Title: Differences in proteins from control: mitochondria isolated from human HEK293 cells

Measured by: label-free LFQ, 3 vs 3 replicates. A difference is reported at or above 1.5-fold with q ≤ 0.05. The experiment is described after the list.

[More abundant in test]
TELO2 [Q9Y4R8]  20x, 3/3 agree
ZNF711 [Q9Y462]  6.3x, 3/3 agree
GLUL [P15104]  5.4x, 3/3 agree
MLF2 [Q15773]  4.7x, 3/3 agree
MAGED2 [Q9UNF1]  3.9x, 3/3 agree
GET3 [O43681]  3.7x, 3/3 agree
COG2 [Q14746]  3.6x, 3/3 agree
ANAPC5 [Q9UJX4]  3.5x, 3/3 agree
ERCC2 [P18074]  3.4x, 3/3 agree
EXOSC2 [Q13868]  2.9x, 3/3 agree
MCL1 [Q07820]  2.9x, 3/3 agree
PSMD8 [P48556]  2.8x, 3/3 agree
RND3 [P61587]  2.7x, 3/3 agree
POLD2 [P49005]  2.7x, 3/3 agree
PDXDC1 [Q6P996]  2.6x, 3/3 agree
NCOA4 [Q13772]  2.6x, 3/3 agree
TTF2 [Q9UNY4]  2.6x, 3/3 agree
PMAIP1 [Q13794]  2.5x, 3/3 agree
PSMB2 [P49721]  2.5x, 3/3 agree
ITM2B [Q9Y287]  2.5x, 3/3 agree
SQSTM1 [Q13501]  2.5x, 3/3 agree
CTSV [O60911]  2.4x, 2/2 agree
HAUS5 [O94927]  2.4x, 3/3 agree
AMOT [Q4VCS5]  2.4x, 3/3 agree
PSMB3 [P49720]  2.3x, 3/3 agree
COPS6 [Q7L5N1]  2.3x, 3/3 agree
TEX10 [Q9NXF1]  2.3x, 3/3 agree
WDR18 [Q9BV38]  2.3x, 3/3 agree
LZTR1 [Q8N653]  2.3x, 3/3 agree
PEG10 [Q86TG7]  2.3x, 3/3 agree
MCM7 [P33993]  2.3x, 3/3 agree
AURKB [Q96GD4]  2.3x, 3/3 agree
POLR2A [P24928]  2.3x, 3/3 agree
PSMC2 [P35998]  2.3x, 3/3 agree
SREBF2 [Q12772]  2.2x, 3/3 agree
HMGCR [P04035]  2.2x, 3/3 agree
MORF4L2 [Q15014]  2.2x, 3/3 agree
MIB1 [Q86YT6]  2.2x, 3/3 agree
DNAJB1 [P25685]  2.2x, 3/3 agree
CTBP2 [P56545]  2.2x, 3/3 agree
LAS1L [Q9Y4W2]  2.1x, 3/3 agree
IRAK1 [P51617]  2.1x, 3/3 agree
FLII [Q13045]  2.1x, 3/3 agree
NBR1 [Q14596]  2.1x, 3/3 agree
CCDC138 [Q96M89]  2.1x, 3/3 agree
CDC23 [Q9UJX2]  2.1x, 3/3 agree
BAG2 [O95816]  2.1x, 3/3 agree
FAM111B [Q6SJ93]  2x, 3/3 agree
FBXW11 [Q9UKB1]  2x, 2/2 agree
GABARAPL2 [P60520]  2x, 3/3 agree
MCMBP [Q9BTE3]  2x, 3/3 agree
SQLE [Q14534]  2x, 3/3 agree
PEX19 [P40855]  2x, 3/3 agree
PPP1R15B [Q5SWA1]  2x, 3/3 agree
BAG6 [P46379]  2x, 3/3 agree
RFC3 [P40938]  2x, 3/3 agree
MFAP1 [P55081]  2x, 2/2 agree
TMEM59 [Q9BXS4]  2x, 3/3 agree
PSMC4 [P43686]  2x, 3/3 agree
MDN1 [Q9NU22]  2x, 3/3 agree
TCAF1 [Q9Y4C2]  2x, 3/3 agree
NCAPG2 [Q86XI2]  1.9x, 3/3 agree
LEPR [P48357]  1.9x, 3/3 agree
TTC1 [Q99614]  1.9x, 3/3 agree
SGTA [O43765]  1.9x, 3/3 agree
PSMB1 [P20618]  1.9x, 3/3 agree
PSMA2 [P25787]  1.9x, 3/3 agree
HSPB1 [P04792]  1.9x, 3/3 agree
POLR2J/POLR2J3/POLR2J2 [P52435]  1.9x, 3/3 agree
ANAPC7 [Q9UJX3]  1.9x, 3/3 agree
GINM1 [Q9NU53]  1.9x, 3/3 agree
CSNK1E [P49674]  1.9x, 3/3 agree
POLR2B [P30876]  1.9x, 3/3 agree
NOC2L [Q9Y3T9]  1.9x, 3/3 agree
PSMA4 [P25789]  1.9x, 3/3 agree
PSMB4 [P28070]  1.9x, 3/3 agree
METTL13 [Q8N6R0]  1.8x, 3/3 agree
HPS6 [Q86YV9]  1.8x, 3/3 agree
CDC20 [Q12834]  1.8x, 3/3 agree
PSMC1 [P62191]  1.8x, 3/3 agree
KEAP1 [Q14145]  1.8x, 3/3 agree
ISYNA1 [Q9NPH2]  1.8x, 3/3 agree
HEATR1 [Q9H583]  1.8x, 3/3 agree
CLINT1 [Q14677]  1.8x, 3/3 agree
NCDN [Q9UBB6]  1.8x, 3/3 agree
ELP3 [Q9H9T3]  1.8x, 3/3 agree
UBL4A [P11441]  1.8x, 3/3 agree
RPS27A/UBA52/UBB/… [P62979]  1.8x, 3/3 agree
RNF114 [Q9Y508]  1.8x, 3/3 agree
FARSA [Q9Y285]  1.8x, 3/3 agree
SLC7A1 [P30825]  1.8x, 3/3 agree
PSMC5 [P62195]  1.8x, 3/3 agree
RHOBTB3 [O94955]  1.8x, 3/3 agree
TBC1D15 [Q8TC07]  1.8x, 3/3 agree
SUN2 [Q9UH99]  1.7x, 3/3 agree
PSMD12 [O00232]  1.7x, 3/3 agree
RNASEH2A [O75792]  1.7x, 3/3 agree
CETN2 [P41208]  1.7x, 3/3 agree
PIK3R3 [Q92569]  1.7x, 3/3 agree
DCAF7 [P61962]  1.7x, 3/3 agree
HAUS7 [Q99871]  1.7x, 3/3 agree
PRKAR1A [P10644]  1.7x, 3/3 agree
PSMD3 [O43242]  1.7x, 3/3 agree
CALCOCO2 [Q13137]  1.6x, 3/3 agree
MED4 [Q9NPJ6]  1.6x, 3/3 agree
SHKBP1 [Q8TBC3]  1.6x, 3/3 agree
KIF1A [Q12756]  1.6x, 3/3 agree
UCHL5 [Q9Y5K5]  1.6x, 3/3 agree
CCNB2 [O95067]  1.6x, 3/3 agree
UFD1 [Q92890]  1.6x, 3/3 agree
ECD [O95905]  1.6x, 3/3 agree
CAPNS1 [P04632]  1.6x, 3/3 agree
JAK1 [P23458]  1.6x, 3/3 agree
PSMD2 [Q13200]  1.6x, 3/3 agree
DNAJC7 [Q99615]  1.6x, 3/3 agree
PWP2 [Q15269]  1.5x, 3/3 agree
DNAJA1 [P31689]  1.5x, 3/3 agree
DCTN4 [Q9UJW0]  1.5x, 3/3 agree
MAP1LC3B2/MAP1LC3B [A6NCE7]  1.5x, 3/3 agree
VPS33A [Q96AX1]  1.5x, 3/3 agree
PSMD7 [P51665]  1.5x, 3/3 agree
UBE2S [Q16763]  1.5x, 3/3 agree
PSMC3 [P17980]  1.5x, 3/3 agree
PSMD6 [Q15008]  1.5x, 3/3 agree

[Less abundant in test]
PRELID3B [Q9Y3B1]  2.7x, 3/3 agree
FUNDC1 [Q8IVP5]  2.7x, 3/3 agree
PLEKHA3 [Q9HB20]  2.4x, 3/3 agree
CHCHD2/CHCHD2P9 [Q9Y6H1]  2.4x, 3/3 agree
ALKBH7 [Q9BT30]  2.1x, 3/3 agree
H1-4 [P10412]  2.1x, 3/3 agree
GOLM2 [Q6P4E1]  2.1x, 3/3 agree
GOLIM4 [O00461]  2.1x, 3/3 agree
SMIM26 [A0A096LP01]  2.1x, 3/3 agree
GOLM1 [Q8NBJ4]  2x, 3/3 agree
PDP2 [Q9P2J9]  1.9x, 3/3 agree
LONP2 [Q86WA8]  1.9x, 3/3 agree
OSBP [P22059]  1.8x, 3/3 agree
FPGS [Q05932]  1.8x, 3/3 agree
KIAA0319L [Q8IZA0]  1.7x, 3/3 agree
SLC35B2 [Q8TB61]  1.7x, 3/3 agree
FSTL1 [Q12841]  1.7x, 3/3 agree
DIPK2A [Q8NDZ4]  1.6x, 3/3 agree
SFT2D3 [Q587I9]  1.6x, 3/3 agree
COQ4 [Q9Y3A0]  1.6x, 3/3 agree
MFF [Q9GZY8]  1.6x, 3/3 agree
NUCB1 [Q02818]  1.6x, 3/3 agree
SEC61B [P60468]  1.5x, 3/3 agree
COQ10B [Q9H8M1]  1.5x, 3/3 agree
FAM3C [Q92520]  1.5x, 3/3 agree
LGALS3BP [Q08380]  1.5x, 3/3 agree
MAIP1 [Q8WWC4]  1.5x, 3/3 agree

The two groups: MG132 vs untreated, in wild type. Wild-type HEK293 cells were treated with the proteasome inhibitor MG132 or left untreated, and mitochondria-enriched fractions were analysed by label-free proteomics. Blocking the proteasome causes rapidly degraded proteins to build up and triggers compensatory stress responses, and it can also affect the turnover of mitochondrial proteins.

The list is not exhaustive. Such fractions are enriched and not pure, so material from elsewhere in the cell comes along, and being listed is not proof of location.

Proteasome subunits (PSMB2, PSMB3, PSMD8), the autophagy receptor SQSTM1 and the short-lived apoptosis regulators MCL1 and PMAIP1 (NOXA) rise, a typical response to proteasome blockade. Many of the increased proteins, such as TELO2 and ZNF711, are cytosolic or nuclear, which reflects the crude fraction rather than import into mitochondria. Among the decreases are the mitochondrial proteins CHCHD2, FUNDC1 and PRELID3B and several Golgi membrane proteins (GOLM1, GOLIM4).